# Serpin family A member 5 (SERPINA5), Equus caballus [F6R5Y2]

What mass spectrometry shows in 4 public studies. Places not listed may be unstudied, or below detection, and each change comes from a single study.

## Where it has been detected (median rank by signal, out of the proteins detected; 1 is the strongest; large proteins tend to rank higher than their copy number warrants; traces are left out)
deep digital flexor tendon	#1200 of 3900 (1 study)
superficial digital flexor tendon	#1400 of 4600 (1 study)
articular cartilage	#1300 of 3000 (1 study)
common digital extensor tendon	#1500 of 3800 (1 study)
right atrium	#2800 of 4800 (1 study)
left atrium	#3000 of 4500 (1 study)
right ventricle	#3000 of 4600 (1 study)

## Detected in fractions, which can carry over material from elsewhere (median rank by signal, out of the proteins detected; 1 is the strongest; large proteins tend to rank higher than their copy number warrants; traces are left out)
blood plasma, depleted of abundant proteins	#110 of 930 (1 study)